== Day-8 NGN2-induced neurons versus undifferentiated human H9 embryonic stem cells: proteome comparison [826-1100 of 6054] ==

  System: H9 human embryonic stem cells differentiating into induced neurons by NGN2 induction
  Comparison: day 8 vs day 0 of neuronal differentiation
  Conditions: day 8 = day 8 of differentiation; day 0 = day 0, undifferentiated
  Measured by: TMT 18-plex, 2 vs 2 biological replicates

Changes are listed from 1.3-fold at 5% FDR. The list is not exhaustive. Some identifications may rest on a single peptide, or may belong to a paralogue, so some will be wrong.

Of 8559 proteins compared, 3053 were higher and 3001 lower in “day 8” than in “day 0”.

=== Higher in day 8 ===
  RIMS1  5.2x, q=2e-06
  SMARCD3  5.2x, q=7e-07
  FBXL20  5.2x, q=3e-07
  PTMS  5.2x, q=2e-07
  MAP1A  5.2x, q=1e-08
  NNT  5.2x, q=9e-09
  HAGH  5.2x, q=2e-08
  ARSB  5.2x, q=1e-08
  SLC25A36  5.2x, q=9e-09
  ELAPOR2  5.2x, q=8e-08
  FBXL2  5.2x, q=9e-06
  SNX30  5.2x, q=9e-09
  INKA1  5.2x, q=1e-06
  MVB12B  5.2x, q=2e-07
  MECOM  5.2x, q=4e-06
  LRRC57  5.2x, q=9e-09
  ZKSCAN1  5.2x, q=1e-07
  LIMCH1  5.1x, q=1e-07
  COMMD3  5.1x, q=3e-05
  SLC44A2  5.1x, q=9e-08
  FKBP7  5.1x, q=4e-08
  NID1  5.1x, q=3e-07
  USP40  5.1x, q=4e-08
  HIVEP2  5.1x, q=3e-07
  LSAMP  5.1x, q=6e-07
  DDAH2  5.1x, q=3e-08
  NUCKS1  5x, q=1e-07
  ONECUT2  5x, q=3e-06
  CELSR2  5x, q=1e-08
  MAML3  5x, q=9e-07
  DLG4  5x, q=3e-08
  GAP43  5x, q=3e-08
  ENO3  5x, q=3e-05
  BACE1  5x, q=2e-06
  CRMP1  4.9x, q=1e-08
  DENND2B  4.9x, q=1e-08
  KCTD8  4.9x, q=4e-07
  VPS9D1  4.9x, q=9e-08
  FUCA1  4.9x, q=1e-08
  PHF20L1  4.9x, q=3e-06
  DLL3  4.9x, q=3e-07
  NPR1  4.9x, q=8e-07
  NOVA1  4.9x, q=1e-07
  BACC1  4.9x, q=3e-08
  EPDR1  4.9x, q=6e-08
  IFIT5  4.9x, q=9e-08
  ANKRD13D  4.8x, q=3e-05
  SAT2  4.8x, q=9e-07
  NAPB  4.8x, q=3e-08
  PDPK1  4.8x, q=3e-08
  DMXL2  4.8x, q=1e-08
  LIX1L  4.8x, q=8e-08
  AKT1  4.8x, q=1e-08
  PCDH19  4.8x, q=2e-07
  KCNC1  4.8x, q=9e-07
  CBARP  4.8x, q=6e-08
  SNX18  4.8x, q=1e-08
  RIPOR1  4.8x, q=1e-08
  SEZ6L2  4.8x, q=5e-07
  CELSR3  4.8x, q=1e-07
  SNAP25  4.7x, q=1e-07
  ANTXR2  4.7x, q=2e-08
  MOB3A  4.7x, q=2e-07
  WDR47  4.7x, q=2e-08
  CARMIL3  4.7x, q=2e-07
  EFR3B  4.7x, q=3e-07
  STK39  4.7x, q=4e-08
  STMN1  4.7x, q=1e-08
  DIP2C  4.7x, q=2e-08
  BCL2  4.7x, q=5e-05
  ZNF516  4.7x, q=2e-08
  DPP10  4.7x, q=5e-07
  SMPD1  4.6x, q=6e-08
  COTL1  4.6x, q=2e-08
  TRAK1  4.6x, q=6e-08
  HID1  4.6x, q=1e-07
  CCDC167  4.6x, q=1e-08
  ARL2BP  4.6x, q=2e-05
  BCL7A  4.6x, q=2e-06
  TAPT1  4.6x, q=3e-07
  RCN1  4.6x, q=3e-08
  CTSB  4.5x, q=1e-08
  RFLNA  4.5x, q=4e-07
  RBM20  4.5x, q=4e-07
  SYT7  4.5x, q=5e-07
  SSBP3  4.5x, q=4e-06
  SPTBN4  4.5x, q=2e-08
  SPIRE2  4.4x, q=4e-07
  ADGRL3  4.4x, q=3e-07
  GAMT  4.4x, q=1e-07
  GPD1L  4.4x, q=3e-07
  CELF4  4.4x, q=5e-07
  BSN  4.4x, q=3e-07
  NRBP2  4.4x, q=2e-07
  EPHB2  4.4x, q=1e-08
  IGDCC3  4.4x, q=7e-07
  ACOX2  4.4x, q=1e-06
  TMEM35A  4.4x, q=2e-05
  SPARC  4.4x, q=5e-08
  TECPR1  4.4x, q=4e-08
  GNAO1  4.4x, q=4e-08
  PXDC1  4.4x, q=5e-06
  MSANTD4  4.4x, q=2e-08
  AGAP3  4.4x, q=2e-08
  GRM4  4.4x, q=8e-08
  PSD  4.4x, q=8e-07
  DDHD2  4.4x, q=1e-08
  ORMDL3  4.3x, q=5e-08
  IDH2  4.3x, q=4e-08
  CRTC1  4.3x, q=4e-08
  HP1BP3  4.3x, q=2e-08
  TNC  4.3x, q=2e-08
  SLC12A2  4.3x, q=1e-08
  CNTNAP2  4.3x, q=3e-07
  TMEM176B  4.3x, q=3e-05
  ARHGEF11  4.3x, q=1e-08
  FAM171A1  4.3x, q=8e-08
  GID8  4.3x, q=2e-06
  SOX5  4.3x, q=2e-05
  TET2  4.3x, q=8e-07
  ROBO2  4.3x, q=6e-08
  COL5A3  4.3x, q=7e-07
  ACTA1  4.3x, q=1e-08
  WLS  4.3x, q=4e-07
  RABEP2  4.3x, q=2e-07
  ADAM11  4.3x, q=2e-06
  SOX11  4.3x, q=5e-07
  MANEAL  4.2x, q=1e-06
  SPON2  4.2x, q=1e-06
  CMTM7  4.2x, q=9e-07
  DAPK2  4.2x, q=5e-07
  POMT2  4.2x, q=1e-07
  APBA1  4.2x, q=3e-05
  BMPR2  4.2x, q=9e-07
  ZFHX3  4.2x, q=7e-08
  USP30  4.2x, q=9e-08
  CDH24  4.2x, q=5e-06
  KCTD7  4.2x, q=3e-07

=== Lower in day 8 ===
  MUTYH  4.4x, q=2e-07
  C1GALT1C1  4.4x, q=1e-07
  POLQ  4.4x, q=5e-07
  CDC123  4.4x, q=1e-08
  MREG  4.4x, q=2e-06
  NUP35  4.4x, q=2e-08
  RRP7A  4.4x, q=1e-08
  GALNT7  4.4x, q=4e-07
  EPB41L4B  4.4x, q=4e-08
  TNS3  4.4x, q=1e-06
  SOX2  4.3x, q=4e-07
  CEP72  4.3x, q=2e-07
  NOC2L  4.3x, q=2e-08
  CEP170B  4.3x, q=2e-08
  BOP1  4.3x, q=3e-08
  MGAT1  4.3x, q=2e-08
  LSG1  4.3x, q=2e-08
  HLTF  4.3x, q=6e-08
  RAB34  4.3x, q=3e-08
  TTF1  4.3x, q=2e-07
  UBE2C  4.3x, q=7e-08
  PKMYT1  4.3x, q=5e-07
  HLA-DMA  4.2x, q=3e-07
  GLI2  4.2x, q=1e-06
  IQGAP2  4.2x, q=2e-08
  PWP2  4.2x, q=5e-08
  ADGRB1  4.2x, q=9e-07
  CPT1A  4.2x, q=2e-07
  HMGCS1  4.2x, q=2e-08
  SDC4  4.2x, q=4e-07
  CRABP2  4.2x, q=1e-07
  NOS1AP  4.2x, q=6e-07
  FASN  4.2x, q=2e-08
  TSR3  4.2x, q=9e-08
  MIS18A  4.2x, q=4e-08
  MAOA  4.2x, q=6e-07
  LASP1  4.2x, q=3e-08
  NOP2  4.1x, q=7e-08
  GNL3L  4.1x, q=2e-08
  EPHA2  4.1x, q=3e-08
  LAMC3  4.1x, q=2e-06
  TRIM45  4.1x, q=2e-06
  RAB3B  4.1x, q=4e-06
  MRM1  4.1x, q=1e-07
  CHAF1A  4.1x, q=9e-08
  UTP18  4.1x, q=1e-07
  CENPU  4.1x, q=6e-08
  PRR11  4.1x, q=1e-06
  ITGA2  4x, q=6e-08
  CRYBG1  4x, q=2e-07
  VCL  4x, q=6e-08
  OIP5  4x, q=2e-07
  DKC1  4x, q=2e-08
  TMEM39A  4x, q=1e-07
  TCF7L1  4x, q=5e-08
  ZNF121  4x, q=1e-07
  CYB5R2  4x, q=2e-07
  BRCA2  4x, q=2e-08
  SALL1  4x, q=4e-07
  INCENP  4x, q=1e-07
  CDON  4x, q=4e-06
  SKA2  3.9x, q=3e-08
  ARG2  3.9x, q=4e-08
  DDX27  3.9x, q=4e-08
  TSR1  3.9x, q=3e-08
  SINHCAF  3.9x, q=2e-06
  ANXA2  3.9x, q=3e-08
  EIF5B  3.9x, q=6e-07
  PARVB  3.9x, q=2e-08
  NDUFAF7  3.9x, q=2e-08
  POLR1B  3.9x, q=3e-08
  HLA-A  3.9x, q=2e-08
  ERCC6L  3.9x, q=3e-07
  SDAD1  3.9x, q=1e-07
  KIF18A  3.9x, q=1e-06
  PM20D2  3.9x, q=7e-07
  MASTL  3.9x, q=4e-08
  CTSC  3.9x, q=2e-07
  UTP4  3.9x, q=2e-08
  IRAK3  3.9x, q=1e-06
  SGO2  3.9x, q=3e-07
  DCAF13  3.9x, q=7e-07
  AMMECR1  3.8x, q=1e-06
  DDX10  3.8x, q=3e-08
  FERMT1  3.8x, q=6e-07
  B4GALT5  3.8x, q=2e-08
  OGDHL  3.8x, q=8e-08
  DHX33  3.8x, q=8e-08
  TPBG  3.8x, q=1e-07
  CRYM  3.8x, q=3e-07
  USP28  3.8x, q=2e-08
  BRMS1  3.8x, q=3e-07
  RAD51AP1  3.8x, q=6e-07
  SHCBP1  3.8x, q=1e-07
  CCNL2  3.8x, q=1e-07
  GEMIN7  3.8x, q=3e-06
  CENPE  3.8x, q=2e-08
  CARNMT1  3.7x, q=4e-08
  CTNNAL1  3.7x, q=3e-08
  PAK1  3.7x, q=7e-07
  RTKN  3.7x, q=5e-08
  DNTTIP2  3.7x, q=4e-08
  FAU  3.7x, q=1e-07
  DDR1  3.7x, q=8e-07
  BLM  3.7x, q=2e-08
  ETS1  3.7x, q=4e-06
  ASPM  3.7x, q=4e-08
  DTNA  3.7x, q=7e-07
  RSL24D1  3.7x, q=7e-07
  BMS1  3.7x, q=2e-07
  DAB1  3.7x, q=4e-07
  WWTR1  3.7x, q=2e-07
  CHAF1B  3.7x, q=4e-08
  GNL3  3.7x, q=2e-08
  COIL  3.7x, q=2e-07
  REST  3.7x, q=4e-06
  DDX55  3.7x, q=3e-07
  GMNN  3.7x, q=6e-08
  EIF2D  3.7x, q=3e-08
  SRRM1  3.7x, q=9e-08
  CDC6  3.6x, q=2e-06
  GPRC5B  3.6x, q=6e-07
  MYCN  3.6x, q=3e-07
  VIL1  3.6x, q=1e-06
  KLHL7  3.6x, q=3e-08
  EIF2S1  3.6x, q=2e-07
  TPX2  3.6x, q=2e-08
  IGLON5  3.6x, q=2e-07
  PLD2  3.6x, q=9e-07
  KLHDC4  3.6x, q=2e-08
  HMOX1  3.6x, q=2e-07
  R3HDM4  3.6x, q=2e-07
  BTF3  3.6x, q=2e-08
  NUS1  3.6x, q=3e-05
  PGGHG  3.6x, q=4e-07
  OLFM2  3.6x, q=2e-06
  OSBPL10  3.6x, q=4e-08